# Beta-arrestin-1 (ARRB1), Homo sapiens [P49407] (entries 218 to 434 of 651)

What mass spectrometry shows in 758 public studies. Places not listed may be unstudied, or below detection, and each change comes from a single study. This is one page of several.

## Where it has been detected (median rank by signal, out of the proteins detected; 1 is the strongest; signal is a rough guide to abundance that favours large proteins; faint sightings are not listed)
Merkel cell carcinoma xenograft tumor (Homo sapiens with Mus musculus)	no. 2900 of 11000 (1 study)
high-grade glioma	no. 1900 of 4600 (1 study)
A2780 cells	no. 2400 of 7300 (1 study)
left ventricle	no. 2200 of 6200 (3 studies, 2100 to 2400)
rectal cancer	no. 1800 of 4000 (1 study)
lung adenocarcinoma cells	no. 2400 of 7100 (2 studies, 2300 to 2500)
SK-MEL-239 cells	no. 1900 of 4700 (1 study)
neutrophils	no. 1500 of 2900 (3 studies, 1300 to 2000)
PEER cells	no. 1700 of 3400 (1 study)
colon	no. 1900 of 4300 (6 studies, 1200 to 2400)
prostate cancer cells	no. 2800 of 9600 (1 study)
CFPAC-1 cells	no. 1400 of 2300 (1 study)
placental villi (Homo sapiens with Zika virus)	no. 1600 of 3200 (1 study)
prostate cancer organoids	no. 2400 of 7100 (1 study)
92-1 cells	no. 1600 of 2900 (1 study)
midbrain organoids	no. 1900 of 4400 (2 studies, 1500 to 2300)
RD cells (Homo sapiens with Enterovirus A71)	no. 1500 of 2600 (1 study)
iPSC-derived dopaminergic neurons	no. 2700 of 8800 (1 study)
iPSC-derived midbrain dopaminergic neurons	no. 2400 of 6800 (2 studies, 1800 to 3000)
tumor-associated macrophages	no. 2000 of 4700 (2 studies, 800 to 3200)
medulloblastoma	no. 2600 of 7700 (2 studies, 2200 to 3000)
MO3.13 cells	no. 1300 of 2000 (3 studies, 1000 to 2100)
jejunal enteroids	no. 2400 of 6700 (1 study)
granulosa cells	no. 2300 of 5700 (1 study)
dermal microvascular endothelial cells	no. 2500 of 6700 (2 studies, 1100 to 3800)
vertebra	no. 2300 of 5700 (1 study)
MDA-MB-415 cells	no. 1900 of 4000 (1 study)
NBL-S cells	no. 1900 of 3900 (1 study)
pancreas	no. 2400 of 6200 (3 studies, 1000 to 2500)
visceral adipose tissue	no. 1400 of 2300 (3 studies, 970 to 1500)
transplanted colon organoids	no. 2100 of 4700 (1 study)
left atrium	no. 2200 of 5300 (1 study)
DAOY cells	no. 2600 of 7000 (1 study)
colorectal tumor	no. 1900 of 4000 (5 studies, 1600 to 2400)
placental villi	no. 1700 of 3200 (1 study)
CD3+ T cells	no. 1700 of 3100 (1 study)
right atrium	no. 2200 of 5200 (2 studies, 2100 to 2400)
HFFF-TERT fibroblasts (Homo sapiens with Human betaherpesvirus 5)	no. 2600 of 7000 (2 studies, 1800 to 3400)
PANC-1 and stellate cell co-culture	no. 1400 of 2200 (1 study)
bronchoalveolar lavage fluid	no. 1800 of 3200 (2 studies, 830 to 2700)
ovarian tumor	no. 2700 of 7300 (3 studies, 2600 to 3000)
A549-hACE2 cells	no. 2600 of 6700 (1 study)
conventional CD4+ T cells	no. 1700 of 3000 (1 study)
colorectal adenoma	no. 2500 of 6300 (2 studies, 2000 to 2900)
embryonic stem cells	no. 2700 of 7100 (4 studies, 2200 to 5500)
gastric cancer cell lines	no. 2700 of 7500 (1 study)
exocrine pancreas parenchyma	no. 2400 of 5900 (1 study)
LS180 cells	no. 3300 of 11000 (1 study)
pancreatic neuroendocrine neoplasm	no. 2700 of 7000 (1 study)
RD cells	no. 2800 of 7700 (2 studies, 2600 to 3000)
UPMM2 cells	no. 1700 of 3000 (1 study)
kidney tubulointerstitium	no. 2600 of 6800 (1 study)
Calu-3 cells (Homo sapiens with Severe acute respiratory syndrome coronavirus 2)	no. 2700 of 7400 (1 study)
articular chondrocytes	no. 2700 of 7200 (1 study)
double-positive cells	no. 2400 of 5800 (1 study)
NCI-H1975 cells	no. 2400 of 5500 (2 studies, 1900 to 2800)
alveolar type 2 epithelial cells	no. 1600 of 2600 (1 study)
HCC1937 cells	no. 2000 of 4100 (1 study)
middle temporal gyrus	no. 1800 of 3200 (1 study)
melanoma	no. 2800 of 7300 (3 studies, 2600 to 2800)
pancreatic duct-like organoids	no. 2300 of 5200 (2 studies)
OCI-AML2 cells	no. 2200 of 4400 (2 studies, 1700 to 2600)
cancer-associated fibroblasts	no. 2700 of 6700 (2 studies, 880 to 4400)
PLB-985 cells	no. 2500 of 5900 (1 study)
PL-21 cells	no. 2500 of 5700 (1 study)
pancreatic β-like cell spheroids	no. 1600 of 2400 (1 study)
exocrine pancreas	no. 2500 of 5800 (2 studies, 2300 to 2700)
WI-38 cells	no. 1600 of 2500 (1 study)
Calu-3 cells	no. 2800 of 7400 (1 study)
pancreatic cancer cells	no. 2800 of 7000 (2 studies, 2500 to 3100)
low-grade serous ovarian cancer cells	no. 1900 of 3400 (1 study)
cardiac organoids	no. 2400 of 5200 (2 studies)
SW480 and SW620 cells	no. 2000 of 3700 (1 study)
Huh7 cells (Homo sapiens with SARS coronavirus)	no. 2700 of 6500 (1 study)
UPMM3 cells	no. 1900 of 3200 (1 study)
cerebral organoids	no. 2700 of 6800 (4 studies, 2100 to 3300)
HepG2 cells	no. 2700 of 6400 (18 studies, middle half 2100 to 3000)
fibroblasts (Homo sapiens with human cytomegalovirus)	no. 2700 of 6600 (1 study)
NB1 cells	no. 3000 of 8300 (2 studies, 2500 to 3600)
A549 cells (Homo sapiens with Severe acute respiratory syndrome coronavirus 2)	no. 2200 of 4500 (3 studies, 2200 to 4600)
K562 cells	no. 2600 of 6200 (20 studies, middle half 2100 to 3000)
pheochromocytoma cells	no. 2000 of 3600 (1 study)
epithelial cells	no. 1800 of 2900 (1 study)
jejunal enterocytes	no. 2600 of 6200 (1 study)
A549-hACE2 cells (Homo sapiens with Severe acute respiratory syndrome coronavirus 2)	no. 2800 of 6700 (1 study)
MCF-7 cells	no. 2600 of 6100 (20 studies, middle half 2000 to 3400)
JHOC-5 cells	no. 2800 of 6900 (2 studies, 2700 to 2900)
HFFF-TERT fibroblasts	no. 2800 of 6900 (2 studies, 2000 to 3600)
fibroblasts (Homo sapiens with Murine respirovirus)	no. 2900 of 7300 (1 study)
OCI-AML5 cells	no. 2600 of 5900 (1 study)
blood neutrophils	no. 2100 of 4000 (5 studies, 1400 to 2700)
LNCaP cells	no. 2800 of 6700 (3 studies, 1700 to 3300)
brain microvascular endothelial cells	no. 2400 of 4900 (5 studies, 1500 to 2500)
embryoid bodies	no. 2400 of 4700 (1 study)
pancreatic stroma	no. 2500 of 5300 (1 study)
sensorimotor cortex	no. 2000 of 3200 (1 study)
THP-1 cells	no. 2700 of 6000 (11 studies, middle half 1500 to 3200)
kidney	no. 2100 of 3700 (2 studies, 1800 to 2400)
T24 cells	no. 3100 of 7700 (2 studies, 3000 to 3100)
imBMEP-A cells	no. 2100 of 3500 (1 study)
HT-29 cells	no. 3200 of 8300 (4 studies, 2000 to 4900)
cultured cancer cells	no. 3200 of 8300 (1 study)
HL-60 cells	no. 2700 of 5700 (3 studies, 2200 to 2900)
cultured adipocytes	no. 2700 of 6000 (1 study)
CD8+ CAR-T cells	no. 2800 of 6400 (1 study)
ML-2 cells	no. 2700 of 5800 (1 study)
OVSAHO cells	no. 2500 of 5000 (1 study)
liver	no. 2500 of 4800 (17 studies, middle half 2000 to 2900)
SK-OV-3 cells	no. 2500 of 4900 (1 study)
HFFF-TERT fibroblasts (Homo sapiens with Vaccinia virus)	no. 3000 of 6900 (2 studies, 2400 to 3600)
CD4+CCR6+ T cells	no. 2500 of 5000 (1 study)
blood	no. 2100 of 3400 (1 study)
A549 cells (Homo sapiens with Simian adenovirus Y25 with Severe acute respiratory syndrome coronavirus 2)	no. 2900 of 6400 (1 study)
WM239A cells	no. 3000 of 7200 (1 study)
A549 cells (Homo sapiens with Influenza A virus)	no. 3300 of 8600 (3 studies, 2700 to 3800)
jejunal mucosa	no. 2900 of 6400 (1 study)
skin	no. 2400 of 4500 (4 studies, 980 to 2800)
fibroblasts	no. 3000 of 7000 (2 studies, 2900 to 3100)
keratinocytes	no. 2400 of 4300 (1 study)
temporal cortex	no. 2500 of 4800 (2 studies, 2300 to 2700)
SW48 cells	no. 2100 of 3400 (1 study)
cardiac fibroblasts	no. 2300 of 3900 (1 study)
paraganglioma	no. 2200 of 3500 (1 study)
glioblastoma tumor	no. 2100 of 3100 (1 study)
esophagus	no. 2800 of 5900 (2 studies, 2100 to 3500)
QBI-293 cells	no. 3100 of 7000 (1 study)
stratum corneum	no. 2200 of 3500 (1 study)
MRC-5 cells	no. 2800 of 5900 (1 study)
DLD-1 cells	no. 2300 of 3800 (7 studies, 960 to 4000)
A549-ACE2 cells (Homo sapiens with Severe acute respiratory syndrome-related coronavirus)	no. 2800 of 5700 (1 study)
BT-20 cells	no. 2900 of 6000 (2 studies, 2400 to 3400)
A549-ACE2 cells	no. 2900 of 6000 (2 studies, 2700 to 3000)
MDA-MB-231 cells	no. 2900 of 5900 (19 studies, middle half 2400 to 3300)
HPAF-II cells	no. 2300 of 3800 (2 studies, 1700 to 2900)
CD4+ CAR-T cells	no. 2700 of 5100 (1 study)
MCF7 and T47D cells	no. 3200 of 7400 (1 study)
KURAMOCHI cells	no. 2700 of 5100 (1 study)
A549-ACE2 cells (Homo sapiens with Severe acute respiratory syndrome coronavirus 2)	no. 2900 of 6000 (2 studies, 2800 to 3100)
hepatic progenitor cells	no. 2200 of 3400 (1 study)
mesenchymal stem cells	no. 3200 of 6900 (2 studies, 2800 to 3600)
HFFF2 cells	no. 3100 of 6700 (1 study)
MRC-5 cells (Homo sapiens with Simian adenovirus Y25 with Severe acute respiratory syndrome coronavirus 2)	no. 3000 of 5900 (1 study)
pancreatic tumor epithelium	no. 2200 of 3200 (1 study)
EA.hy926 cells	no. 3400 of 7900 (2 studies, 2300 to 4600)
LGG275 astrocytoma cells	no. 2800 of 5300 (1 study)
T cells	no. 2600 of 4400 (5 studies, 1200 to 3200)
induced pluripotent stem cells	no. 3300 of 7200 (8 studies, middle half 1400 to 4400)
metastatic pancreatic ductal adenocarcinoma tumor	no. 3200 of 7000 (1 study)
MFM223 and MDA-MB-231 cells	no. 3200 of 6900 (1 study)
HepAD38 cells	no. 2600 of 4400 (1 study)
MNT-1 cells	no. 3000 of 5800 (2 studies, 2200 to 3700)
heart left ventricle	no. 3200 of 6800 (2 studies, 3000 to 3500)
thoracic aorta	no. 3200 of 6800 (1 study)
iPSC-derived cardiomyocytes	no. 3100 of 6200 (5 studies, 750 to 4200)
head and neck squamous cell carcinoma tumor	no. 3800 of 9200 (1 study)
KM12L4a cells	no. 3000 of 5600 (1 study)
hepatocyte-like cells	no. 2300 of 3300 (1 study)
U2OS cells	no. 3300 of 6700 (7 studies, 2600 to 5600)
BT-549 cells	no. 3100 of 5900 (2 studies, 2900 to 3200)
HFFF2 cells (Homo sapiens with Human betaherpesvirus 5)	no. 3300 of 6800 (1 study)
A375R cells	no. 3000 of 5600 (1 study)
SH-SY5Y cells	no. 3700 of 8400 (9 studies, middle half 2900 to 3900)
Caki-1 cells	no. 2300 of 3400 (1 study)
iPSC-derived cardioids	no. 2700 of 4600 (1 study)
MEL202 R625G-DEG cells	no. 3600 of 7900 (1 study)
patient-derived tumoroids	no. 3300 of 6600 (1 study)
MCF10A cells	no. 3500 of 7200 (3 studies, 1700 to 5200)
HFF-1 cells	no. 3500 of 7200 (2 studies, 3200 to 3700)
endometrium	no. 2600 of 4000 (1 study)
MIA PaCa-2 cells	no. 3400 of 6800 (5 studies, 2300 to 4500)
LM2 cells	no. 3500 of 7100 (1 study)
sperm	no. 2900 of 5000 (3 studies, 1800 to 3500)
Huh7 cells (Homo sapiens with MERS coronavirus)	no. 3400 of 6900 (1 study)
SW480 cells	no. 3500 of 6900 (7 studies, 2700 to 4000)
myocardium	no. 3200 of 6000 (1 study)
SW620 cells	no. 3400 of 6700 (4 studies, 1800 to 3800)
H460 cells	no. 3400 of 6500 (1 study)
A549 cells	no. 3700 of 7300 (17 studies, middle half 2700 to 4300)
low-grade serous ovarian carcinoma cell lines	no. 3200 of 5500 (1 study)
A375 cells	no. 3400 of 6200 (10 studies, middle half 3000 to 4700)
GSC456 glioblastoma stem cells	no. 3600 of 7000 (1 study)
pancreatic islets	no. 3300 of 5800 (2 studies, 2800 to 3700)
telencephalic organoids	no. 3300 of 5900 (1 study)
myotubes	no. 3000 of 4800 (1 study)
iPSC-derived retinal pigment epithelium	no. 3800 of 7600 (1 study)
Mono-Mac-6 cells	no. 3400 of 6000 (1 study)
hESC-derived organoids	no. 3700 of 7200 (1 study)
VCaP cells	no. 3500 of 6300 (2 studies, 3300 to 3600)
pelvis bone marrow	no. 3300 of 5500 (1 study)
HT-1080 cells	no. 3500 of 6200 (2 studies, 2300 to 4600)
OE33 cells	no. 3300 of 5500 (1 study)
Jurkat cells	no. 3600 of 6500 (13 studies, middle half 2600 to 4200)
cervical squamous cell carcinoma cells	no. 3500 of 6300 (1 study)
Huh7 cells (Homo sapiens with Severe acute respiratory syndrome coronavirus 2)	no. 3400 of 5900 (2 studies, 1600 to 5200)
kidney organoids	no. 2900 of 4200 (1 study)
HMC3 cells	no. 4000 of 8200 (1 study)
kidney tubular epithelial cells	no. 4300 of 9200 (1 study)
luminal progenitor cells	no. 3400 of 5800 (1 study)
heart	no. 3000 of 4300 (2 studies, 2900 to 3100)
CaOV3 cells	no. 3200 of 5000 (1 study)
A1847 cells	no. 3000 of 4400 (1 study)
HCT116 cells	no. 3700 of 6700 (14 studies, middle half 2800 to 4500)
HEK293T cells	no. 4000 of 7500 (10 studies, middle half 2100 to 4500)
VL-17A cells	no. 3600 of 6100 (1 study)
kidney tubules	no. 3200 of 5000 (1 study)
blastocyst	no. 3500 of 5800 (1 study)
PNT1A cells	no. 3400 of 5300 (1 study)
Huh7 cells	no. 4000 of 7400 (8 studies, middle half 3600 to 4800)
SK-BR-3 cells	no. 3500 of 5700 (2 studies, 3400 to 3700)
bladder cancer cell lines	no. 3300 of 4900 (1 study)
kidney cortex	no. 3700 of 6200 (1 study)
DU145 cells	no. 3700 of 6000 (1 study)
CD4+ T cells	no. 4200 of 7700 (2 studies, 3800 to 4600)
HFF-1 cells (Homo sapiens with Human betaherpesvirus 5)	no. 3400 of 5100 (1 study)
fibroblasts (Homo sapiens with Human betaherpesvirus 5)	no. 4000 of 6900 (1 study)
neural progenitor cells	no. 3700 of 5700 (1 study)
BLM cells	no. 4200 of 7700 (1 study)